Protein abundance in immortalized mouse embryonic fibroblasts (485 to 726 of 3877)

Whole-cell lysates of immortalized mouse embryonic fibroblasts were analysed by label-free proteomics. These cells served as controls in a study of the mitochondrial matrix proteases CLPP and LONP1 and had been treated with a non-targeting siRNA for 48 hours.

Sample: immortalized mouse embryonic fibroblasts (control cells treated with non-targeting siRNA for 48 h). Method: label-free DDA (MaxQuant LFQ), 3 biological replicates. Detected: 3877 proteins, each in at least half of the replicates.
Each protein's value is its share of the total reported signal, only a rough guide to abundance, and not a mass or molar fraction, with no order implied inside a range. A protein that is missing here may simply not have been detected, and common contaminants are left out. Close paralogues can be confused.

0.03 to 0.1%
gene,protein name
Aacs,Acetoacetyl-CoA synthetase
Abcf1,ATP-binding cassette sub-family F member 1
Acot9/Acot10,"Acyl-coenzyme A thioesterase 9, mitochondrial"
Actr2,Actin-related protein 2
Adss2,Adenylosuccinate synthetase isozyme 2
Ahsa1,Activator of 90 kDa heat shock protein ATPase homolog 1
Aimp1,Aminoacyl tRNA synthase complex-interacting multifunctional protein 1
Aimp2,Aminoacyl tRNA synthase complex-interacting multifunctional protein 2
Akap12,A-kinase anchor protein 12
Aldh2,"Aldehyde dehydrogenase, mitochondrial"
Alyref,THO complex subunit 4
Anln,Anillin
Anp32b,Acidic leucine-rich nuclear phosphoprotein 32 family member B
Anxa4,Annexin A4
Anxa7,Annexin A7
Arhgap1,Rho GTPase-activating protein 1
Arpc2,Actin-related protein 2/3 complex subunit 2
Arpc4,Actin-related protein 2/3 complex subunit 4
Atxn10,Ataxin-10
Bclaf1,Bcl-2-associated transcription factor 1
Birc6,Dual E2 ubiquitin-conjugating enzyme/E3 ubiquitin-protein ligase BIRC6
Bub3,Mitotic checkpoint protein BUB3
Bzw1,eIF5-mimic protein 2
Cacybp,Calcyclin-binding protein
Cars1,"Cysteine--tRNA ligase, cytoplasmic"
Cast,Calpastatin
Cdc42,Cell division control protein 42 homolog
Cdc5l,Cell division cycle 5-like protein
Clic4,Chloride intracellular channel protein 4
Cnn3,Calponin-3
Cops2,COP9 signalosome complex subunit 2
Cops4,COP9 signalosome complex subunit 4
Coro1b,Coronin-1B
Coro1c,Coronin-1C
Cycs,"Cytochrome c, somatic"
Dazap1,DAZ-associated protein 1
Dbn1,Drebrin
Dctn1,Dynactin subunit 1
Ddx39b,Spliceosome RNA helicase Ddx39b
Dis3,Exosome complex exonuclease RRP44
Dkc1,H/ACA ribonucleoprotein complex subunit DKC1
Dnajc8,DnaJ homolog subfamily C member 8
Dstn,Destrin
Ehd2,EH domain-containing protein 2
Eif1/Eif1b,Eukaryotic translation initiation factor 1
Eif3f,Eukaryotic translation initiation factor 3 subunit F
Eif3g,Eukaryotic translation initiation factor 3 subunit G
Eif3h,Eukaryotic translation initiation factor 3 subunit H
Eif3k,Eukaryotic translation initiation factor 3 subunit K
Eif4g2,Eukaryotic translation initiation factor 4 gamma 2
Eif5,Eukaryotic translation initiation factor 5
Eif6,Eukaryotic translation initiation factor 6
Elob,Elongin-B
Erh,Enhancer of rudimentary homolog
Etf1,Eukaryotic peptide chain release factor subunit 1
Farsa,Phenylalanine--tRNA ligase alpha subunit
Fau,Ubiquitin-like FUBI-ribosomal protein eS30 fusion protein
Fen1,Flap endonuclease 1
Fkbp1a,Peptidyl-prolyl cis-trans isomerase FKBP1A
Fkbp2,Peptidyl-prolyl cis-trans isomerase FKBP2
Fus,RNA-binding protein FUS
Fxr1,RNA-binding protein FXR1
Glud1,"Glutamate dehydrogenase 1, mitochondrial"
Gnai2,Guanine nucleotide-binding protein G(i) subunit alpha-2
H1-3,Histone H1.3
H2az2/H2az1,Histone H2A.V
Hars1,"Histidine--tRNA ligase, cytoplasmic"
Hat1,Histone acetyltransferase type B catalytic subunit
Hdgf,Hepatoma-derived growth factor
Hnrnpll,Heterogeneous nuclear ribonucleoprotein L-like
Hprt1,Hypoxanthine-guanine phosphoribosyltransferase
Hspb1,Heat shock protein beta-1
Idi1,Isopentenyl-diphosphate Delta-isomerase 1
Igf2bp1,Insulin-like growth factor 2 mRNA-binding protein 1
Ilf3,Interleukin enhancer-binding factor 3
Ipo4,Importin-4
Itgb1,Integrin beta-1
Kif11,Kinesin-like protein KIF11
Ktn1,Kinectin
Lasp1,LIM and SH3 domain protein 1
Lrpprc,"Leucine-rich PPR motif-containing protein, mitochondrial"
Mapre1,Microtubule-associated protein RP/EB family member 1
Mat2a,S-adenosylmethionine synthase isoform type-2
Mdh1,"Malate dehydrogenase, cytoplasmic"
Mta2,Metastasis-associated protein MTA2
Mthfd1l,"Monofunctional C1-tetrahydrofolate synthase, mitochondrial"
Ncapd2,Condensin complex subunit 1
Nolc1,Nucleolar and coiled-body phosphoprotein 1
Nop58,Nucleolar protein 58
Npepps,Puromycin-sensitive aminopeptidase
Nsun2,RNA cytosine C(5)-methyltransferase NSUN2
Numa1,Nuclear mitotic apparatus protein 1
Nup93,Nuclear pore complex protein Nup93
Nup98,Nuclear pore complex protein Nup98-Nup96
Oat,"Ornithine aminotransferase, mitochondrial"
Ogdh,2-oxoglutarate dehydrogenase complex component E1
Ola1,Obg-like ATPase 1
Otub1,Ubiquitin thioesterase OTUB1
P4ha1,Prolyl 4-hydroxylase subunit alpha-1
Pafah1b1,Platelet-activating factor acetylhydrolase IB subunit beta
Park7,Parkinson disease protein 7 homolog
Pck2,"Phosphoenolpyruvate carboxykinase [GTP], mitochondrial"
Phb1,Prohibitin 1
Pitpna,Phosphatidylinositol transfer protein alpha isoform
Pls3,Plastin-3
Ppib,Peptidyl-prolyl cis-trans isomerase B
Prdx6,Peroxiredoxin-6
Prps1,Ribose-phosphate pyrophosphokinase 1
Prrc2c,Protein PRRC2C
Psip1,PC4 and SFRS1-interacting protein
Psma4,Proteasome subunit alpha type-4
Psmb5,Proteasome subunit beta type-5
Psmd7,26S proteasome non-ATPase regulatory subunit 7
Psph,Phosphoserine phosphatase
Puf60,Poly(U)-binding-splicing factor PUF60
Rab1a,Ras-related protein Rab-1A
Rab6a,Ras-related protein Rab-6A
Rac1/Rac3/Rac2,Ras-related C3 botulinum toxin substrate 1
Rbbp4,Histone-binding protein RBBP4
Rbm14,RNA-binding protein 14
Rbmxl1,"RNA binding motif protein, X-linked-like-1"
Rcc2,Protein RCC2
Rpl14,Large ribosomal subunit protein eL14
Rpl22l1,Ribosomal protein eL22-like 1
Rpl24,Large ribosomal subunit protein eL24
Rpl36,Large ribosomal subunit protein eL36
Rpl36a,Large ribosomal subunit protein eL42
Rps15,Small ribosomal subunit protein uS19
Rps21,Small ribosomal subunit protein eS21
Rps24,Small ribosomal subunit protein eS24
Rps27,Small ribosomal subunit protein eS27
Rps29,Small ribosomal subunit protein uS14
Rtn4,Reticulon-4
Ruvbl2,RuvB-like 2
S100a11,Protein S100-A11
Samhd1,Deoxynucleoside triphosphate triphosphohydrolase SAMHD1
Sec23b,Protein transport protein Sec23B
Sec31a,Protein transport protein Sec31A
Septin9,Septin-9
Sf3a1,Splicing factor 3A subunit 1
Slc25a3,Solute carrier family 25 member 3
Slc3a2,Amino acid transporter heavy chain SLC3A2
Smc2,Structural maintenance of chromosomes protein 2
Smchd1,Structural maintenance of chromosomes flexible hinge domain-containing protein 1
Sparc,SPARC
Srrt,Serrate RNA effector molecule homolog
Srsf3,Serine/arginine-rich splicing factor 3
Srsf6,Serine/arginine-rich splicing factor 6
Srsf7,Serine/arginine-rich splicing factor 7
Sugt1,Protein SGT1 homolog
Taldo1,Transaldolase
Tardbp,TAR DNA-binding protein 43
Tfrc,Transferrin receptor protein 1
Thop1,Thimet oligopeptidase
Tsn,Translin
Tufm,"Elongation factor Tu, mitochondrial"
U2af2,Splicing factor U2AF 65 kDa subunit
Uap1l1,UDP-N-acetylhexosamine pyrophosphorylase-like protein 1
Uba2,SUMO-activating enzyme subunit 2
Ube2l3,Ubiquitin-conjugating enzyme E2 L3
Ube2v1,Ubiquitin-conjugating enzyme E2 variant 1
Ubr4,E3 ubiquitin-protein ligase UBR4
Ugdh,UDP-glucose 6-dehydrogenase
Umps,Uridine 5'-monophosphate synthase
Uso1,General vesicular transport factor p115
Usp5,Ubiquitin carboxyl-terminal hydrolase 5
Usp9x,Ubiquitin carboxyl-terminal hydrolase 9X
Vapa,Vesicle-associated membrane protein-associated protein A
Vat1,Synaptic vesicle membrane protein VAT-1 homolog
Vps26a,Vacuolar protein sorting-associated protein 26A
Vps29,Vacuolar protein sorting-associated protein 29
Xpnpep1,Xaa-Pro aminopeptidase 1

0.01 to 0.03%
gene name,protein name
Abracl,Costars family protein ABRACL
Acin1,Apoptotic chromatin condensation inducer in the nucleus
Acot7,Cytosolic acyl coenzyme A thioester hydrolase
Adk,Adenosine kinase
Ap2a1,AP-2 complex subunit alpha-1
Arcn1,Coatomer subunit delta
Atp5po,"ATP synthase peripheral stalk subunit OSCP, mitochondrial"
Bag6,Large proline-rich protein BAG6
Baz1b,Tyrosine-protein kinase BAZ1B
Btf3,Transcription factor BTF3
Capns1,Calpain small subunit 1
Capzb,F-actin-capping protein subunit beta
Cat,Catalase
Cavin2,Caveolae-associated protein 2
Cbx3,Chromobox protein homolog 3
Chmp4b,Charged multivesicular body protein 4b
Ctnna1,Catenin alpha-1
Dctn2,Dynactin subunit 2
Dnm2,Dynamin-2
Dpysl3,Dihydropyrimidinase-related protein 3
Dync1li1,Cytoplasmic dynein 1 light intermediate chain 1
Edc4,Enhancer of mRNA-decapping protein 4
Fermt2,Fermitin family homolog 2
Fkbp10,Peptidyl-prolyl cis-trans isomerase FKBP10
Flii,Protein flightless-1 homolog
Gemin5,Gem-associated protein 5
Glrx3,Glutaredoxin-3
Got1,"Aspartate aminotransferase, cytoplasmic"
Hk1,Hexokinase-1
Hmgcs1,"Hydroxymethylglutaryl-CoA synthase, cytoplasmic"
Idh2,"Isocitrate dehydrogenase [NADP], mitochondrial"
Igf2r,Cation-independent mannose-6-phosphate receptor
Immt,MICOS complex subunit Mic60
Luc7l2,Putative RNA-binding protein Luc7-like 2
Lyar,Cell growth-regulating nucleolar protein
Map1b,Microtubule-associated protein 1B
Mtpn,Myotrophin
Mvp,Major vault protein
Myef2,Myelin expression factor 2
Niban2,Protein Niban 2
Pdap1,28 kDa heat- and acid-stable phosphoprotein
Pdlim5,PDZ and LIM domain protein 5
Pdlim7,PDZ and LIM domain protein 7
Plin3,Perilipin-3
Pnn,Pinin
Ppp2r2a,Serine/threonine-protein phosphatase 2A 55 kDa regulatory subunit B alpha isoform
Prmt5,Protein arginine N-methyltransferase 5
Psma2,Proteasome subunit alpha type-2
Psmb6,Proteasome subunit beta type-6
Psmd4,26S proteasome non-ATPase regulatory subunit 4
Rcn2,Reticulocalbin-2
Rrm1,Ribonucleoside-diphosphate reductase large subunit
Rsl1d1,Ribosomal L1 domain-containing protein 1
RTRAF,"RNA transcription, translation and transport factor protein"
Safb,Scaffold attachment factor B1
Sdha,"Succinate dehydrogenase [ubiquinone] flavoprotein subunit, mitochondrial"
Slc25a4,ADP/ATP translocase 1
Snrnp70,U1 small nuclear ribonucleoprotein 70 kDa
Snrpd2,Small nuclear ribonucleoprotein Sm D2
Srsf5,Serine/arginine-rich splicing factor 5
Tcerg1,Transcription elongation regulator 1
Tcof1,Treacle protein
Twf1,Twinfilin-1
Txnrd1,"Thioredoxin reductase 1, cytoplasmic"
U2af1,Splicing factor U2AF 35 kDa subunit
Uba6,Ubiquitin-like modifier-activating enzyme 6
Usp14,Ubiquitin carboxyl-terminal hydrolase 14
Vdac1,Non-selective voltage-gated ion channel VDAC1
Wdr43,WD repeat-containing protein 43
Xpo5,Exportin-5